== Fjoh_4753 (3-hydroxyacyl-CoA dehydrogenase, NAD-binding), Flavobacterium johnsoniae ==

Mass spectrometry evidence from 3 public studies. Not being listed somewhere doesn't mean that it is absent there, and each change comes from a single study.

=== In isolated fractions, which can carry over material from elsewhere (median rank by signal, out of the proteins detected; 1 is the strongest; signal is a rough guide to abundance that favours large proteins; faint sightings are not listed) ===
cultured cells, soluble fraction	no. 48 of 2400 (1 study)
cultured cells, culture medium	no. 78 of 1200 (1 study)
cultured cells, outer membrane	no. 110 of 1800 (1 study)
cultured cells, membranes	no. 240 of 1700 (2 studies, 190 to 300)